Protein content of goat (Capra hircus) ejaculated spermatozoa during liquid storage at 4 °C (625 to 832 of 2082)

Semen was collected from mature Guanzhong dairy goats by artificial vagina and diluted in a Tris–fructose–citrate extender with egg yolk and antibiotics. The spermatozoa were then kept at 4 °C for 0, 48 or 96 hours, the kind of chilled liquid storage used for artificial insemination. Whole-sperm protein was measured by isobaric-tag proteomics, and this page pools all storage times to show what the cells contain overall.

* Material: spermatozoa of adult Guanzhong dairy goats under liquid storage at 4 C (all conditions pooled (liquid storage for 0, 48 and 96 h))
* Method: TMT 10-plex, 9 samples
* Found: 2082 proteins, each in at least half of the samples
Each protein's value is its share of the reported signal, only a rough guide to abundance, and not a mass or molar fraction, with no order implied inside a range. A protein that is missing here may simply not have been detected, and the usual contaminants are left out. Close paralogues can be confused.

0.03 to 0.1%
cysteine-rich secretory protein 1 precursor (NP_001272673.1); transforming protein RhoA (NP_001273372.1); 3-hydroxyisobutyryl-CoA hydrolase, mitochondrial (XP_005675904.1); nucleoporin NUP53 (XP_005675940.2); hydroxymethylglutaryl-CoA lyase, mitochondrial (XP_005676915.1); fatty-acid amide hydrolase 1 isoform X3 (XP_005678561.1); NADH dehydrogenase [ubiquinone] iron-sulfur protein 5 (XP_005678725.1); pleiotrophin isoform X2 (XP_005679567.1); glyceraldehyde-3-phosphate dehydrogenase (XP_005681025.1); ADP-ribose pyrophosphatase, mitochondrial (XP_005681938.1); NADH dehydrogenase [ubiquinone] 1 alpha subcomplex subunit 13 (XP_005682138.1); uncharacterized protein LOC102179561 (XP_005682929.1); NADH dehydrogenase [ubiquinone] 1 alpha subcomplex subunit 2 (XP_005683100.1); double-headed protease inhibitor, submandibular gland (XP_005683401.1); thioredoxin domain-containing protein 8 isoform X2 (XP_005684349.1); peptidyl-prolyl cis-trans isomerase-like 6 (XP_005684695.3); 26S protease regulatory subunit 10B (XP_005685151.1); ras-related protein Rab-2B (XP_005685418.1); phospholipase DDHD1 isoform X4 (XP_005685887.2); leucine-rich repeat-containing protein 74A (XP_005686238.2); proteasome activator complex subunit 4 (XP_005686660.2).
testis-expressed sequence 37 protein (XP_005686749.1); MORN repeat-containing protein 5 isoform X1 (XP_005687096.1); signal-regulatory protein beta-1 (XP_005688383.2); cysteine desulfurase, mitochondrial (XP_005688733.2); proteasome subunit alpha type-1 (XP_005689649.1); hemopexin (XP_005689823.1); uncharacterized protein C1orf100 homolog isoform X1 (XP_005690616.1); uncharacterized protein C1orf158 homolog isoform X1 (XP_005690938.1); serine/threonine-protein phosphatase 2A 56 kDa regulatory subunit alpha isoform (XP_005691072.3); iron-sulfur cluster co-chaperone protein HscB, mitochondrial isoform X1 (XP_005691765.3); CKLF-like MARVEL transmembrane domain-containing protein 2 (XP_005692163.1); diazepam-binding inhibitor-like 5 (XP_005693360.1); eukaryotic initiation factor 4A-I (XP_005693576.1); spermatogenesis-associated protein 20 isoform X4 (XP_005693720.1); ATP-citrate synthase isoform X2 (XP_005693891.1); 26S protease regulatory subunit 8 (XP_005694050.1); 26S proteasome non-ATPase regulatory subunit 12 (XP_005694077.1); protein disulfide-isomerase (XP_005694116.3); proteasome subunit alpha type-4 (XP_005695157.1); outer dense fiber protein 3-like protein 1 isoform X1 (XP_005695175.2); putative serine protease 46 (XP_005696082.1).
phosphomannomutase 2 isoform X2 (XP_005697551.2); protein ABHD11 isoform X2 (XP_005697845.1); dnaJ homolog subfamily A member 3, mitochondrial isoform X1 (XP_005697986.3); ectonucleoside triphosphate diphosphohydrolase 1 isoform X2 (XP_005698321.1); spermatogenesis-associated protein 4 isoform X1 (XP_005698740.2); protein TBATA isoform X1 (XP_005699210.1); leucine-rich repeat-containing protein 18 (XP_005699403.1); dipeptidyl peptidase 3 isoform X2 (XP_005699983.2); apoptosis-inducing factor 1, mitochondrial isoform X2 (XP_005700436.1); immunoglobulin-binding protein 1 isoform X1 (XP_005700764.3); 3-hydroxyacyl-CoA dehydrogenase type-2 (XP_005700926.1); testis-specific serine/threonine-protein kinase 2 (XP_005702135.3); heat shock protein beta-9 (XP_005709675.2); LOW QUALITY PROTEIN: uncharacterized protein C2orf61 homolog (XP_005709689.1); heterogeneous nuclear ribonucleoproteins A2/B1 isoform X3 (XP_013818826.1); choline-phosphate cytidylyltransferase A (XP_013818940.1); melanotransferrin (XP_013819051.1); GMP reductase 2 (XP_013822288.1); LOW QUALITY PROTEIN: cystatin-C (XP_013824066.2); beta-defensin 116 (XP_013824155.1); mitochondrial carrier homolog 2 (XP_013825343.1).
MORN repeat-containing protein 3 (XP_013826133.1); ciliogenesis-associated TTC17-interacting protein (XP_013827628.2); pancreatic lipase-related protein 2 isoform X1 (XP_013830755.1); 26S proteasome non-ATPase regulatory subunit 6 (XP_017893818.1); glycerol-3-phosphate dehydrogenase 1-like protein (XP_017893880.1); IQ domain-containing protein F5 (XP_017893938.1); serine protease 42 (XP_017893970.1); cysteine-rich secretory protein 2 isoform X1 (XP_017893980.1); histone H2B type 1-K (XP_017894036.1); calpain-11, partial (XP_017894146.1); calcium-binding tyrosine phosphorylation-regulated protein isoform X2 (XP_017894962.1); proteasome subunit alpha type-7-like isoform X3 (XP_017895158.1); D-2-hydroxyglutarate dehydrogenase, mitochondrial (XP_017895209.1); E3 ubiquitin-protein ligase CHIP isoform X3 (XP_017895462.1); ankyrin repeat and MYND domain-containing protein 1 (XP_017895543.1); nucleoside diphosphate kinase, mitochondrial isoform X1 (XP_017895821.1); heme oxygenase 2 (XP_017895872.1); enoyl-CoA delta isomerase 1, mitochondrial (XP_017896102.1); 14-3-3 protein gamma (XP_017896247.1); uncharacterized protein C7orf61 homolog isoform X2 (XP_017896267.1); ribosome maturation protein SBDS (XP_017896383.1).
LOW QUALITY PROTEIN: deleted in malignant brain tumors 1 protein (XP_017896594.1); insulin-degrading enzyme isoform X2 (XP_017896896.1); uncharacterized protein C10orf62 homolog (XP_017896982.1); disintegrin and metalloproteinase domain-containing protein 18-like (XP_017897306.1); glutathione reductase, mitochondrial isoform X1 (XP_017897477.1); N(4)-(beta-N-acetylglucosaminyl)-L-asparaginase (XP_017897528.1); coiled-coil domain-containing protein 83 (XP_017898305.1); lamin tail domain-containing protein 2 isoform X3 (XP_017898515.1); coiled-coil domain-containing protein 90B, mitochondrial isoform X2 (XP_017898858.1); spermatogenesis-associated protein 6 isoform X2 (XP_017899454.1); A-kinase anchor protein 14 (XP_017899562.1); four and a half LIM domains protein 1, partial (XP_017899676.1); nucleoporin NDC1 (XP_017899855.1); LOW QUALITY PROTEIN: aflatoxin B1 aldehyde reductase member 2 (XP_017899946.1); 14 kDa phosphohistidine phosphatase (XP_017899991.1); LOW QUALITY PROTEIN: syntaxin-binding protein 2, partial (XP_017900131.1); thioredoxin reductase 2, mitochondrial isoform X3 (XP_017900291.1); sphingomyelin phosphodiesterase 4 isoform X1 (XP_017900336.1); CD5 antigen-like (XP_017901827.1); LOW QUALITY PROTEIN: protein Flattop (XP_017902033.1); adenylate cyclase type 10 (XP_017902095.1).
lipoma-preferred partner (XP_017902229.1); ras-related protein Ral-A (XP_017902480.1); dynactin subunit 2 isoform X4 (XP_017903519.1); diacylglycerol kinase alpha isoform X2 (XP_017903594.1); uncharacterized protein C12orf60 homolog (XP_017903933.1); alpha-N-acetylgalactosaminidase (XP_017904322.1); COP9 signalosome complex subunit 4 isoform X1 (XP_017905161.1); ras-related protein Rab-28 isoform X5 (XP_017905224.1); epididymis-specific alpha-mannosidase-like (XP_017905245.1); centrosomal protein of 70 kDa isoform X2 (XP_017905402.1); calcium/calmodulin-dependent protein kinase type IV isoform X1 (XP_017905469.1); serine/threonine-protein phosphatase 2A catalytic subunit alpha isoform (XP_017905875.1); casein kinase I (XP_017905894.1); proprotein convertase subtilisin/kexin type 4 isoform X1 (XP_017905924.1); cytochrome c oxidase subunit 7C, mitochondrial (XP_017906169.1); uncharacterized protein C19orf71 homolog (XP_017906314.1); cAMP-dependent protein kinase catalytic subunit alpha (XP_017906682.1); inositol-3-phosphate synthase 1 (XP_017906926.1); centrosomal protein of 44 kDa isoform X2 (XP_017907315.1); phospholipid-transporting ATPase FetA isoform X1 (XP_017907607.1); serine/threonine-protein phosphatase 2B catalytic subunit gamma isoform isoform X2 (XP_017907787.1).
gelsolin isoform X4 (XP_017908205.1); cell cycle control protein 50A (XP_017908361.1); retinal dehydrogenase 2 (XP_017909759.1); neuroplastin isoform X4 (XP_017910153.1); delta-1-pyrroline-5-carboxylate dehydrogenase, mitochondrial (XP_017910249.1); LOW QUALITY PROTEIN: E3 ubiquitin-protein ligase UBR4 (XP_017910253.1); V-type proton ATPase subunit E 2 isoform X2 (XP_017910679.1); exportin-1 isoform X1 (XP_017910893.1); retinol dehydrogenase 14 (XP_017911096.1); surfeit locus protein 1 (XP_017911633.1); dipeptidyl peptidase 2 (XP_017911752.1); spermatid-associated protein (XP_017911825.1); testis-expressed sequence 29 protein (XP_017911826.1); ubiquitin carboxyl-terminal hydrolase isozyme L3 isoform X3 (XP_017911991.1); translationally-controlled tumor protein (XP_017912255.1); ATPase inhibitor, mitochondrial (XP_017912367.1); putative Ras-related protein Rab-42 (XP_017912491.1); actin-like protein 10 (XP_017913214.1); WAP four-disulfide core domain protein 2 (XP_017913418.1); carbonic anhydrase 2 (XP_017913668.1); transcription elongation factor B polypeptide 1 (XP_017913889.1).
coiled-coil domain-containing protein 166 (XP_017914179.1); omega-amidase NIT2 isoform X2 (XP_017914365.1); dynein heavy chain domain-containing protein 1 (XP_017914406.1); reticulocalbin-1 (XP_017914780.1); X-ray radiation resistance-associated protein 1 isoform X2 (XP_017914834.1); serine/threonine-protein kinase 33 (XP_017914990.1); nucleobindin-2 (XP_017915100.1); sodium/hydrogen exchanger 11 (XP_017915451.1); ubiquitin carboxyl-terminal hydrolase isozyme L5 isoform X2 (XP_017915641.1); saccharopine dehydrogenase-like oxidoreductase (XP_017915733.1); solute carrier family 2, facilitated glucose transporter member 5 (XP_017915880.1); ATPase family AAA domain-containing protein 3 (XP_017916009.1); beta-adrenergic receptor kinase 2 (XP_017916560.1); pyruvate dehydrogenase phosphatase regulatory subunit, mitochondrial (XP_017917188.1); dnaJ homolog subfamily A member 2 (XP_017917462.1); nucleobindin-1 (XP_017918238.1); ferritin light chain (XP_017918241.1); phosphoribosyl pyrophosphate synthase-associated protein 1 (XP_017919241.1); dehydrogenase/reductase SDR family member 11 (XP_017919653.1); 26S proteasome non-ATPase regulatory subunit 11 (XP_017919732.1); MYCBP-associated protein isoform X2 (XP_017920369.1).
28S ribosomal protein S36, mitochondrial (XP_017921056.1); programmed cell death protein 6 isoform X1 (XP_017921143.1); brain acid soluble protein 1 (XP_017921239.1); endophilin-A3 isoform X4 (XP_017921689.1); reticulocalbin-2 isoform X2 (XP_017921860.1); serine protease 44-like (XP_017922166.1); uncharacterized protein C3orf20 homolog (XP_017922173.1); LOW QUALITY PROTEIN: myosin-IIIb (XP_017922271.1); cytochrome c oxidase subunit II (mitochondrion) (YP_004111299.1).

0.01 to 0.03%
proteasome subunit beta type-1 (XP_005685074.1); acylphosphatase-1 isoform X2 (XP_005686150.1); glutaminyl-peptide cyclotransferase (XP_005686555.2); leucine zipper transcription factor-like protein 1 (XP_005696104.1); lymphocyte antigen 6 complex locus protein G5c (XP_005696722.1); putative protein FAM47C (XP_005701002.1); 8-oxo-dGDP phosphatase NUDT18 (XP_013821566.1); small kinetochore-associated protein (XP_013822431.2); retinol dehydrogenase 11 isoform X2 (XP_013822703.2); plastin-2 (XP_013823684.2); cyclic nucleotide-binding domain-containing protein 2 isoform X2 (XP_013824426.1); 26S protease regulatory subunit 6A (XP_013825339.2); histone deacetylase 11 isoform X2 (XP_017893894.1); serine/threonine-protein phosphatase 4 regulatory subunit 1 isoform X3 (XP_017894924.1); prosaposin isoform X3 (XP_017897670.1).
NADH dehydrogenase [ubiquinone] 1 subunit C2 (XP_017898946.1); putative IQ motif and ankyrin repeat domain-containing protein LOC642574 homolog isoform X2 (XP_017900676.1); protein FAM183A (XP_017902046.1); rho GDP-dissociation inhibitor 2 isoform X2 (XP_017903928.1); plastin-1 (XP_017905066.1); tyrosine-protein kinase Fer isoform X2 (XP_017905475.1); armadillo repeat-containing protein 6 isoform X2 (XP_017906961.1); histidine triad nucleotide-binding protein 2, mitochondrial isoform X2 (XP_017907645.1); prostaglandin reductase 2 (XP_017909476.1); C-type natriuretic peptide isoform X1 (XP_017909830.1); destrin (XP_017912713.1); lymphocyte antigen 6K (XP_017913597.1); inositol monophosphatase 1 isoform X2 (XP_017913647.1); isochorismatase domain-containing protein 2 (XP_017918554.1); keratin, type I cytoskeletal 19 (XP_017920549.1).
probable threonine protease PRSS50 (XP_017922168.1).